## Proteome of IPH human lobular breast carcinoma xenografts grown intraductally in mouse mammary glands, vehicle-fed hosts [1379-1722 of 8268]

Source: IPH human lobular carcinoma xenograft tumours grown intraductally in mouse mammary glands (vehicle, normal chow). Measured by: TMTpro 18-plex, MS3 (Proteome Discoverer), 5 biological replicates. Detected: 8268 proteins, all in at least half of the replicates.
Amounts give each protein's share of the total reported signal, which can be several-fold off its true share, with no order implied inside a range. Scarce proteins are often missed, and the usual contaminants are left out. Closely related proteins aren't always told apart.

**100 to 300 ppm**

| gene | description | matched species |
| --- | --- | --- |
| Abracl | Costars family protein ABRACL | Mus musculus |
| Acaca | Acetyl-CoA carboxylase 1 | Mus musculus |
| ACAD9 | Complex I assembly factor ACAD9, mitochondrial | Homo sapiens |
| Acly | ATP-citrate synthase | Mus musculus |
| ACOT2 | Acyl-coenzyme A thioesterase 2, mitochondrial | Homo sapiens |
| ACP1 | Low molecular weight phosphotyrosine protein phosphatase | Homo sapiens |
| Actn4 | Alpha-actinin-4 | Mus musculus |
| Afm | Afamin | Mus musculus |
| AFTPH | Aftiphilin | Homo sapiens |
| AGFG1 | Arf-GAP domain and FG repeat-containing protein 1 | Homo sapiens |
| AGR3 | Anterior gradient protein 3 | Homo sapiens |
| Aifm1 | Apoptosis-inducing factor 1, mitochondrial | Mus musculus |
| ALDH4A1 | Delta-1-pyrroline-5-carboxylate dehydrogenase, mitochondrial | Homo sapiens |
| Aldh6a1 | Methylmalonate-semialdehyde/malonate-semialdehyde dehydrogenase [acylating], mitochondrial | Mus musculus |
| Ank1 | Ankyrin-1 | Mus musculus |
| ANXA2 | Annexin A2 | Homo sapiens |
| ANXA5 | Annexin A5 | Homo sapiens |
| AP1S1 | AP-1 complex subunit sigma-1A | Homo sapiens |
| AP3B2 | AP-3 complex subunit beta-2 | Homo sapiens |
| AP3D1 | AP-3 complex subunit delta-1 | Homo sapiens |
| Apoa2 | Apolipoprotein A-II | Mus musculus |
| APP | Amyloid-beta precursor protein | Homo sapiens |
| AQR | RNA helicase aquarius | Homo sapiens |
| ARHGAP12 | Rho GTPase-activating protein 12 | Homo sapiens |
| ARHGDIA | Rho GDP-dissociation inhibitor 1 | Homo sapiens |
| ARHGEF12 | Rho guanine nucleotide exchange factor 12 | Homo sapiens |
| ARHGEF16 | Rho guanine nucleotide exchange factor 16 | Homo sapiens |
| ARHGEF5 | Rho guanine nucleotide exchange factor 5 | Homo sapiens |
| ARMT1 | Damage-control phosphatase ARMT1 | Homo sapiens |
| Asph | Aspartyl/asparaginyl beta-hydroxylase | Mus musculus |
| ATAD1 | Outer mitochondrial transmembrane helix translocase | Homo sapiens |
| ATG7 | Ubiquitin-like modifier-activating enzyme ATG7 | Homo sapiens |
| ATL3 | Atlastin-3 | Homo sapiens |
| ATOX1 | Copper transport protein ATOX1 | Homo sapiens |
| ATP13A1 | Endoplasmic reticulum transmembrane helix translocase | Homo sapiens |
| ATP2C1 | Calcium-transporting ATPase type 2C member 1 | Homo sapiens |
| ATP5MG | ATP synthase F(0) complex subunit g, mitochondrial | Homo sapiens |
| ATP6V0A4 | V-type proton ATPase 116 kDa subunit a 4 | Homo sapiens |
| ATXN10 | Ataxin-10 | Homo sapiens |
| B2M | Beta-2-microglobulin | Homo sapiens |
| BAG3 | BAG family molecular chaperone regulator 3 | Homo sapiens |
| BAIAP2L1 | BAR/IMD domain-containing adapter protein 2-like 1 | Homo sapiens |
| BAX | Apoptosis regulator BAX | Homo sapiens |
| Bcam | Basal cell adhesion molecule | Mus musculus |
| Bin1 | Myc box-dependent-interacting protein 1 | Mus musculus |
| Blvrb | Flavin reductase (NADPH) | Mus musculus |
| BPNT1 | 3'(2'),5'-bisphosphate nucleotidase 1 | Homo sapiens |
| BSG | Basigin | Homo sapiens |
| C5orf22 | UPF0489 protein C5orf22 | Homo sapiens |
| CALCOCO2 | Calcium-binding and coiled-coil domain-containing protein 2 | Homo sapiens |
| Cap1 | Adenylyl cyclase-associated protein 1 | Mus musculus |
| Capn1 | Calpain-1 catalytic subunit | Mus musculus |
| Capza1 | F-actin-capping protein subunit alpha-1 | Mus musculus |
| CASP6 | Caspase-6 | Homo sapiens |
| Cavin3 | Caveolae-associated protein 3 | Mus musculus |
| Cbr2 | Carbonyl reductase [NADPH] 2 | Mus musculus |
| CBR4 | 3-oxoacyl-[acyl-carrier-protein] reductase | Homo sapiens |
| CCAR1 | Cell division cycle and apoptosis regulator protein 1 | Homo sapiens |
| CCDC47 | PAT complex subunit CCDC47 | Homo sapiens |
| CCT3 | T-complex protein 1 subunit gamma | Homo sapiens |
| CDC42BPB | Serine/threonine-protein kinase MRCK beta | Homo sapiens |
| CDC42EP4 | Cdc42 effector protein 4 | Homo sapiens |
| Cdh13 | Cadherin-13 | Mus musculus |
| CDK11B | Cyclin-dependent kinase 11B | Homo sapiens |
| CDK4 | Cyclin-dependent kinase 4 | Homo sapiens |
| CDKN2AIP | CDKN2A-interacting protein | Homo sapiens |
| CDV3 | Protein CDV3 homolog | Homo sapiens |
| Cfh | Complement factor H | Mus musculus |
| CHCHD3 | MICOS complex subunit MIC19 | Homo sapiens |
| CIB1 | Calcium and integrin-binding protein 1 | Homo sapiens |
| COA6 | Cytochrome c oxidase assembly factor 6 homolog | Homo sapiens |
| Col18a1 | Collagen alpha-1(XVIII) chain | Mus musculus |
| COQ5 | 2-methoxy-6-polyprenyl-1,4-benzoquinol methylase, mitochondrial | Homo sapiens |
| COX5A | Cytochrome c oxidase subunit 5A, mitochondrial | Homo sapiens |
| CPD | Carboxypeptidase D | Homo sapiens |
| CPSF7 | Cleavage and polyadenylation specificity factor subunit 7 | Homo sapiens |
| Crat | Carnitine O-acetyltransferase | Mus musculus |
| CRYZL1 | Quinone oxidoreductase-like protein 1 | Homo sapiens |
| CTSA | Lysosomal protective protein | Homo sapiens |
| CYC1 | Cytochrome c1, heme protein, mitochondrial | Homo sapiens |
| Cygb | Cytoglobin | Mus musculus |
| DBNL | Drebrin-like protein | Homo sapiens |
| Dcps | m7GpppX diphosphatase | Mus musculus |
| DCTN2 | Dynactin subunit 2 | Homo sapiens |
| DDAH1 | N(G),N(G)-dimethylarginine dimethylaminohydrolase 1 | Homo sapiens |
| DDR1 | Epithelial discoidin domain-containing receptor 1 | Homo sapiens |
| DDRGK1 | DDRGK domain-containing protein 1 | Homo sapiens |
| DDX1 | ATP-dependent RNA helicase DDX1 | Homo sapiens |
| DDX24 | ATP-dependent RNA helicase DDX24 | Homo sapiens |
| DDX42 | ATP-dependent RNA helicase DDX42 | Homo sapiens |
| Decr1 | 2,4-dienoyl-CoA reductase [(3E)-enoyl-CoA-producing], mitochondrial | Mus musculus |
| DKC1 | H/ACA ribonucleoprotein complex subunit DKC1 | Homo sapiens |
| Dlat | Dihydrolipoyllysine-residue acetyltransferase component of pyruvate dehydrogenase complex, mitochondrial | Mus musculus |
| DNAJC9 | DnaJ homolog subfamily C member 9 | Homo sapiens |
| DUSP3 | Dual specificity protein phosphatase 3 | Homo sapiens |
| Dync1h1 | Cytoplasmic dynein 1 heavy chain 1 | Mus musculus |
| EBNA1BP2 | Probable rRNA-processing protein EBP2 | Homo sapiens |
| ECI1 | Enoyl-CoA delta isomerase 1, mitochondrial | Homo sapiens |
| EFHD1 | EF-hand domain-containing protein D1 | Homo sapiens |
| EFHD2 | EF-hand domain-containing protein D2 | Homo sapiens |
| EHHADH | Peroxisomal bifunctional enzyme | Homo sapiens |
| EIF3A | Eukaryotic translation initiation factor 3 subunit A | Homo sapiens |
| EIF4A2 | Eukaryotic initiation factor 4A-II | Homo sapiens |
| Emc3 | ER membrane protein complex subunit 3 | Mus musculus |
| EML4 | Echinoderm microtubule-associated protein-like 4 | Homo sapiens |
| ENOSF1 | Mitochondrial enolase superfamily member 1 | Homo sapiens |
| ERMP1 | Endoplasmic reticulum metallopeptidase 1 | Homo sapiens |
| ESD | S-formylglutathione hydrolase | Homo sapiens |
| EXOC1 | Exocyst complex component 1 | Homo sapiens |
| EXOC3 | Exocyst complex component 3 | Homo sapiens |
| F11R | Junctional adhesion molecule A | Homo sapiens |
| Fabp5 | Fatty acid-binding protein 5 | Mus musculus |
| FAHD2A | Oxaloacetate tautomerase FAHD2A, mitochondrial | Homo sapiens |
| Fam107b | Protein FAM107B | Mus musculus |
| FARSB | Phenylalanine--tRNA ligase beta subunit | Homo sapiens |
| FBLN1 | Fibulin-1 | Homo sapiens |
| Fbln1 | Fibulin-1 | Mus musculus |
| FEN1 | Flap endonuclease 1 | Homo sapiens |
| Fmo1 | Flavin-containing monooxygenase 1 | Mus musculus |
| GATD3B | Putative glutamine amidotransferase-like class 1 domain-containing protein 3B, mitochondrial | Homo sapiens |
| GFM1 | Elongation factor G, mitochondrial | Homo sapiens |
| GNL3 | Guanine nucleotide-binding protein-like 3 | Homo sapiens |
| GNS | N-acetylglucosamine-6-sulfatase | Homo sapiens |
| GOLIM4 | Golgi integral membrane protein 4 | Homo sapiens |
| Got2 | Aspartate aminotransferase, mitochondrial | Mus musculus |
| Gphn | Gephyrin | Mus musculus |
| GRPEL1 | GrpE protein homolog 1, mitochondrial | Homo sapiens |
| GSPT1 | Eukaryotic peptide chain release factor GTP-binding subunit ERF3A | Homo sapiens |
| H1-1 | Histone H1.1 | Mus musculus |
| H1-10 | Histone H1.10 | Homo sapiens |
| H1-3 | Histone H1.3 | Homo sapiens |
| H6PD | GDH/6PGL endoplasmic bifunctional protein | Homo sapiens |
| Hebp1 | Heme-binding protein 1 | Mus musculus |
| HERC4 | Probable E3 ubiquitin-protein ligase HERC4 | Homo sapiens |
| HGD | Homogentisate 1,2-dioxygenase | Homo sapiens |
| HLA-DPA1 | HLA class II histocompatibility antigen, DP alpha 1 chain | Homo sapiens |
| HMGB3 | High mobility group protein B3 | Homo sapiens |
| Hnrnpab | Heterogeneous nuclear ribonucleoprotein A/B | Mus musculus |
| HNRNPUL1 | Heterogeneous nuclear ribonucleoprotein U-like protein 1 | Homo sapiens |
| Hp | Haptoglobin | Mus musculus |
| Hsd17b12 | Very-long-chain 3-oxoacyl-CoA reductase | Mus musculus |
| Hsdl2 | Hydroxysteroid dehydrogenase-like protein 2 | Mus musculus |
| Iars2 | Isoleucine--tRNA ligase, mitochondrial | Mus musculus |
| Immt | MICOS complex subunit Mic60 | Mus musculus |
| Itga1 | Integrin alpha-1 | Mus musculus |
| Itih2 | Inter-alpha-trypsin inhibitor heavy chain H2 | Mus musculus |
| ITSN1 | Intersectin-1 | Homo sapiens |
| JMJD6 | Bifunctional arginine demethylase and lysyl-hydroxylase JMJD6 | Homo sapiens |
| KDM3B | Lysine-specific demethylase 3B | Homo sapiens |
| KHDRBS1 | KH domain-containing, RNA-binding, signal transduction-associated protein 1 | Homo sapiens |
| KPNA2 | Importin subunit alpha-1 | Homo sapiens |
| KPNA3 | Importin subunit alpha-4 | Homo sapiens |
| Lama4 | Laminin subunit alpha-4 | Mus musculus |
| Lap3 | Cytosol aminopeptidase | Mus musculus |
| LDLR | Low-density lipoprotein receptor | Homo sapiens |
| LEMD3 | Inner nuclear membrane protein Man1 | Homo sapiens |
| LIMCH1 | LIM and calponin homology domains-containing protein 1 | Homo sapiens |
| Lipe | Hormone-sensitive lipase | Mus musculus |
| Lmnb2 | Lamin-B2 | Mus musculus |
| LSM2 | U6 snRNA-associated Sm-like protein LSm2 | Homo sapiens |
| Lsp1 | Lymphocyte-specific protein 1 | Mus musculus |
| MAIP1 | m-AAA protease-interacting protein 1, mitochondrial | Homo sapiens |
| MANF | Mesencephalic astrocyte-derived neurotrophic factor | Homo sapiens |
| MAPK1 | Mitogen-activated protein kinase 1 | Homo sapiens |
| MARS1 | Methionine--tRNA ligase, cytoplasmic | Homo sapiens |
| MAT2B | Methionine adenosyltransferase 2 subunit beta | Homo sapiens |
| Mcam | Cell surface glycoprotein MUC18 | Mus musculus |
| Mdh2 | Malate dehydrogenase, mitochondrial | Mus musculus |
| MFN2 | Mitofusin-2 | Homo sapiens |
| Mgll | Monoglyceride lipase | Mus musculus |
| MGME1 | Mitochondrial genome maintenance exonuclease 1 | Homo sapiens |
| Mia3 | Transport and Golgi organization protein 1 homolog | Mus musculus |
| MOB4 | MOB-like protein phocein | Homo sapiens |
| MORF4L2 | Mortality factor 4-like protein 2 | Homo sapiens |
| MRPL11 | Large ribosomal subunit protein uL11m | Homo sapiens |
| MRPL2 | Large ribosomal subunit protein uL2m | Homo sapiens |
| MRPL44 | Large ribosomal subunit protein mL44 | Homo sapiens |
| MRTFB | Myocardin-related transcription factor B | Homo sapiens |
| Msn | Moesin | Mus musculus |
| MT-CO2 | Cytochrome c oxidase subunit 2 | Homo sapiens |
| MTHFR | Methylenetetrahydrofolate reductase (NADPH) | Homo sapiens |
| MTIF2 | Translation initiation factor IF-2, mitochondrial | Homo sapiens |
| MYDGF | Myeloid-derived growth factor | Homo sapiens |
| MYG1 | MYG1 exonuclease | Homo sapiens |
| Myl1 | Myosin light chain 1/3, skeletal muscle isoform | Mus musculus |
| MYL12B | Myosin regulatory light chain 12B | Homo sapiens |
| MYO1C | Unconventional myosin-Ic | Homo sapiens |
| MYO9B | Unconventional myosin-IXb | Homo sapiens |
| Myof | Myoferlin | Mus musculus |
| NAGK | N-acetyl-D-glucosamine kinase | Homo sapiens |
| NAT10 | RNA cytidine acetyltransferase | Homo sapiens |
| NDUFV2 | NADH dehydrogenase [ubiquinone] flavoprotein 2, mitochondrial | Homo sapiens |
| NHLRC2 | NHL repeat-containing protein 2 | Homo sapiens |
| NHP2 | H/ACA ribonucleoprotein complex subunit 2 | Homo sapiens |
| Nid2 | Nidogen-2 | Mus musculus |
| NOLC1 | Nucleolar and coiled-body phosphoprotein 1 | Homo sapiens |
| NTPCR | Cancer-related nucleoside-triphosphatase | Homo sapiens |
| Ogdh | 2-oxoglutarate dehydrogenase complex component E1 | Mus musculus |
| P4HA2 | Prolyl 4-hydroxylase subunit alpha-2 | Homo sapiens |
| PABPN1 | Polyadenylate-binding protein 2 | Homo sapiens |
| PAIP1 | Polyadenylate-binding protein-interacting protein 1 | Homo sapiens |
| PAPSS1 | Bifunctional 3'-phosphoadenosine 5'-phosphosulfate synthase 1 | Homo sapiens |
| PARN | Poly(A)-specific ribonuclease PARN | Homo sapiens |
| Parva | Alpha-parvin | Mus musculus |
| PDHB | Pyruvate dehydrogenase E1 component subunit beta, mitochondrial | Homo sapiens |
| PELP1 | Proline-, glutamic acid- and leucine-rich protein 1 | Homo sapiens |
| PEX11A | Peroxisomal membrane protein 11A | Homo sapiens |
| PFDN2 | Prefoldin subunit 2 | Homo sapiens |
| PFKL | ATP-dependent 6-phosphofructokinase, liver type | Homo sapiens |
| Pgm5 | Phosphoglucomutase-like protein 5 | Mus musculus |
| PHGDH | D-3-phosphoglycerate dehydrogenase | Homo sapiens |
| PIR | Pirin | Homo sapiens |
| Plin3 | Perilipin-3 | Mus musculus |
| PLPBP | Pyridoxal phosphate homeostasis protein | Homo sapiens |
| PMM2 | Phosphomannomutase 2 | Homo sapiens |
| Podn | Podocan | Mus musculus |
| POGZ | Pogo transposable element with ZNF domain | Homo sapiens |
| PPFIA1 | Liprin-alpha-1 | Homo sapiens |
| PPM1B | Protein phosphatase 1B | Homo sapiens |
| PPP2R5D | Serine/threonine-protein phosphatase 2A 56 kDa regulatory subunit delta isoform | Homo sapiens |
| PPP4R2 | Serine/threonine-protein phosphatase 4 regulatory subunit 2 | Homo sapiens |
| PPP6R1 | Serine/threonine-protein phosphatase 6 regulatory subunit 1 | Homo sapiens |
| PPT1 | Palmitoyl-protein thioesterase 1 | Homo sapiens |
| PRKAR2A | cAMP-dependent protein kinase type II-alpha regulatory subunit | Homo sapiens |
| PRKRA | Interferon-inducible double-stranded RNA-dependent protein kinase activator A | Homo sapiens |
| PRPF19 | Pre-mRNA-processing factor 19 | Homo sapiens |
| PRRC2A | Protein PRRC2A | Homo sapiens |
| PSMA7 | Proteasome subunit alpha type-7 | Homo sapiens |
| PSMC4 | 26S proteasome regulatory subunit 6B | Homo sapiens |
| PSMD12 | 26S proteasome non-ATPase regulatory subunit 12 | Homo sapiens |
| Psmd12 | 26S proteasome non-ATPase regulatory subunit 12 | Mus musculus |
| PSMD4 | 26S proteasome non-ATPase regulatory subunit 4 | Homo sapiens |
| PSMD7 | 26S proteasome non-ATPase regulatory subunit 7 | Homo sapiens |
| PSME2 | Proteasome activator complex subunit 2 | Homo sapiens |
| Ptpn6 | Tyrosine-protein phosphatase non-receptor type 6 | Mus musculus |
| Pygm | Glycogen phosphorylase, muscle form | Mus musculus |
| QPRT | Nicotinate-nucleotide pyrophosphorylase [carboxylating] | Homo sapiens |
| RANGAP1 | Ran GTPase-activating protein 1 | Homo sapiens |
| RAP1A | Ras-related protein Rap-1A | Homo sapiens |
| RBBP4 | Histone-binding protein RBBP4 | Homo sapiens |
| RBBP6 | E3 ubiquitin-protein ligase RBBP6 | Homo sapiens |
| RBBP7 | Histone-binding protein RBBP7 | Homo sapiens |
| RCN1 | Reticulocalbin-1 | Homo sapiens |
| RCN2 | Reticulocalbin-2 | Homo sapiens |
| RDH13 | Retinol dehydrogenase 13 | Homo sapiens |
| RECQL | ATP-dependent DNA helicase Q1 | Homo sapiens |
| REEP5 | Receptor expression-enhancing protein 5 | Homo sapiens |
| RELL1 | RELT-like protein 1 | Homo sapiens |
| REPS1 | RalBP1-associated Eps domain-containing protein 1 | Homo sapiens |
| RFC1 | Replication factor C subunit 1 | Homo sapiens |
| Rgs10 | Regulator of G-protein signaling 10 | Mus musculus |
| RHOT2 | Mitochondrial Rho GTPase 2 | Homo sapiens |
| ROCK2 | Rho-associated protein kinase 2 | Homo sapiens |
| RPA1 | Replication protein A 70 kDa DNA-binding subunit | Homo sapiens |
| RPL29 | Large ribosomal subunit protein eL29 | Homo sapiens |
| RPL6 | Large ribosomal subunit protein eL6 | Homo sapiens |
| RPS14 | Small ribosomal subunit protein uS11 | Homo sapiens |
| RPS16 | Small ribosomal subunit protein uS9 | Homo sapiens |
| RPS23 | Small ribosomal subunit protein uS12 | Homo sapiens |
| RPTOR | Regulatory-associated protein of mTOR | Homo sapiens |
| RRM1 | Ribonucleoside-diphosphate reductase large subunit | Homo sapiens |
| SAFB2 | Scaffold attachment factor B2 | Homo sapiens |
| Samhd1 | Deoxynucleoside triphosphate triphosphohydrolase SAMHD1 | Mus musculus |
| SCARB2 | Lysosome membrane protein 2 | Homo sapiens |
| SCRN1 | Secernin-1 | Homo sapiens |
| SCRN3 | Secernin-3 | Homo sapiens |
| SEC24A | Protein transport protein Sec24A | Homo sapiens |
| SEC24B | Protein transport protein Sec24B | Homo sapiens |
| SEC24C | Protein transport protein Sec24C | Homo sapiens |
| Sec31a | Protein transport protein Sec31A | Mus musculus |
| SEH1L | Nucleoporin SEH1 | Homo sapiens |
| SELENOS | Selenoprotein S | Homo sapiens |
| SEPTIN10 | Septin-10 | Homo sapiens |
| SEPTIN6 | Septin-6 | Homo sapiens |
| Serpinf2 | Alpha-2-antiplasmin | Mus musculus |
| SF3A1 | Splicing factor 3A subunit 1 | Homo sapiens |
| SFXN1 | Sideroflexin-1 | Homo sapiens |
| SKIC2 | Superkiller complex protein 2 | Homo sapiens |
| SLC1A4 | Neutral amino acid transporter A | Homo sapiens |
| SLC1A5 | Neutral amino acid transporter B(0) | Homo sapiens |
| SLC25A4 | ADP/ATP translocase 1 | Homo sapiens |
| Slc3a2 | Amino acid transporter heavy chain SLC3A2 | Mus musculus |
| SMARCC2 | SWI/SNF complex subunit SMARCC2 | Homo sapiens |
| SNRPB2 | U2 small nuclear ribonucleoprotein B'' | Homo sapiens |
| SNRPC | U1 small nuclear ribonucleoprotein C | Homo sapiens |
| SNW1 | SNW domain-containing protein 1 | Homo sapiens |
| SNX5 | Sorting nexin-5 | Homo sapiens |
| SNX9 | Sorting nexin-9 | Homo sapiens |
| SOD1 | Superoxide dismutase [Cu-Zn] | Homo sapiens |
| SORT1 | Sortilin | Homo sapiens |
| SPCS1 | Signal peptidase complex subunit 1 | Homo sapiens |
| SPCS3 | Signal peptidase complex subunit 3 | Homo sapiens |
| Spr | Sepiapterin reductase | Mus musculus |
| SRPRA | Signal recognition particle receptor subunit alpha | Homo sapiens |
| Ssb | Lupus La protein homolog | Mus musculus |
| St13 | Hsc70-interacting protein | Mus musculus |
| STAM2 | Signal transducing adapter molecule 2 | Homo sapiens |
| STAMBP | STAM-binding protein | Homo sapiens |
| STRN | Striatin | Homo sapiens |
| SUGP2 | SURP and G-patch domain-containing protein 2 | Homo sapiens |
| SUMF2 | Inactive C-alpha-formylglycine-generating enzyme 2 | Homo sapiens |
| SUMO2 | Small ubiquitin-related modifier 2 | Homo sapiens |
| SUOX | Sulfite oxidase, mitochondrial | Homo sapiens |
| TACC1 | Transforming acidic coiled-coil-containing protein 1 | Homo sapiens |
| TACC2 | Transforming acidic coiled-coil-containing protein 2 | Homo sapiens |
| TALDO1 | Transaldolase | Homo sapiens |
| Taldo1 | Transaldolase | Mus musculus |
| TC2N | Tandem C2 domains nuclear protein | Homo sapiens |
| TCERG1 | Transcription elongation regulator 1 | Homo sapiens |
| THOP1 | Thimet oligopeptidase | Homo sapiens |
| TIMM44 | Mitochondrial import inner membrane translocase subunit TIM44 | Homo sapiens |
| TMX1 | Thioredoxin-related transmembrane protein 1 | Homo sapiens |
| TNPO3 | Transportin-3 | Homo sapiens |
| Tns1 | Tensin-1 | Mus musculus |
| TOMM22 | Mitochondrial import receptor subunit TOM22 homolog | Homo sapiens |
| TOMM34 | Mitochondrial import receptor subunit TOM34 | Homo sapiens |
| TOMM40 | Mitochondrial import receptor subunit TOM40 homolog | Homo sapiens |
| TOP2A | DNA topoisomerase 2-alpha | Homo sapiens |
| TPM2 | Tropomyosin beta chain | Homo sapiens |
| TPP2 | Tripeptidyl-peptidase 2 | Homo sapiens |
| Tpr | Nucleoprotein TPR | Mus musculus |
| Trim32 | E3 ubiquitin-protein ligase TRIM32 | Mus musculus |
| TSC22D4 | TSC22 domain family protein 4 | Homo sapiens |
| TSNAX | Translin-associated protein X | Homo sapiens |
| TTC1 | Tetratricopeptide repeat protein 1 | Homo sapiens |
| Ttn | Titin | Mus musculus |
| Ttr | Transthyretin | Mus musculus |
| TXNL4A | Thioredoxin-like protein 4A | Homo sapiens |
| U2SURP | U2 snRNP-associated SURP motif-containing protein | Homo sapiens |
| UBE2K | Ubiquitin-conjugating enzyme E2 K | Homo sapiens |
| UFC1 | Ubiquitin-fold modifier-conjugating enzyme 1 | Homo sapiens |
| UFM1 | Ubiquitin-fold modifier 1 | Homo sapiens |
| USP9X | Ubiquitin carboxyl-terminal hydrolase 9X | Homo sapiens |
| VAMP8 | Vesicle-associated membrane protein 8 | Homo sapiens |
| VARS1 | Valine--tRNA ligase | Homo sapiens |
| VASP | Vasodilator-stimulated phosphoprotein | Homo sapiens |
| VTCN1 | V-set domain-containing T-cell activation inhibitor 1 | Homo sapiens |
| WAPL | Wings apart-like protein homolog | Homo sapiens |
| XDH | Xanthine dehydrogenase/oxidase | Homo sapiens |
| YES1 | Tyrosine-protein kinase Yes | Homo sapiens |
| ZC3H4 | Zinc finger CCCH domain-containing protein 4 | Homo sapiens |
| ZNF622 | Cytoplasmic 60S subunit biogenesis factor ZNF622 | Homo sapiens |
| ZW10 | Centromere/kinetochore protein zw10 homolog | Homo sapiens |
| Zyx | Zyxin | Mus musculus |